**Neurospora crassa NCU06643 – Oleate-induced peroxisomal protein**

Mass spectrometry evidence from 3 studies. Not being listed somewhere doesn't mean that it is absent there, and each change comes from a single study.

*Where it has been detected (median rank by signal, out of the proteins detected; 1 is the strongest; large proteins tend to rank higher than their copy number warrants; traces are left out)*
conidia  no. 390 of 3600 (1 study)
mycelium  no. 1100 of 3600 (1 study)
cultured cells  no. 1200 of 3200 (2 studies, 1200 to 1300)